Pherophorin domain-containing protein (CHLRE_02g142650v5), Chlamydomonas reinhardtii

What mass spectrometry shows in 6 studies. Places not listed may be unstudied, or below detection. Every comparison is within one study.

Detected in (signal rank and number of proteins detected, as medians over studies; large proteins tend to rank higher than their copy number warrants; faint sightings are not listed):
- cultured cells [no. 1700 of 3500 (5 studies, 1200 to 3100)]

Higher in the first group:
- fmg1a-fmg1b double mutant vs wild type, in isolated cilia of Chlamydomonas reinhardtii strain CC-124 (M32): 2.2x (n=5)

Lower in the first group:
- stt7 knockout vs wild type, in Chlamydomonas reinhardtii cells: 2.5x (n=4)